## Secp43 – tRNA selenocysteine-associated protein 1, Drosophila melanogaster [Q8SXG7]

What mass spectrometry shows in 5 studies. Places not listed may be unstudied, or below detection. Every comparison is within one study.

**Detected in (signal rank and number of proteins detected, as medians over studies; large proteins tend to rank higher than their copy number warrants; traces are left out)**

S2R+ cells [#2300 of 4200 (1 study)]
testis [#3900 of 5700 (1 study)]
prepupa [#4600 of 6900 (1 study)]

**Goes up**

Fl(2)d knockdown vs lacZ control knockdown, in Drosophila S2R+ cells: 1.6× (n=4)

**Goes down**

P. entomophila infection (6 h) vs uninfected, in dissected guts of adult male Drosophila melanogaster: 1.5× (n=5)

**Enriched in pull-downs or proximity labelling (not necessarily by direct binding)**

UV crosslinked vs non-crosslinked, in oligo-dT polyA+ RNA pull-downs from Drosophila S2 cells: 3.2× (n=3)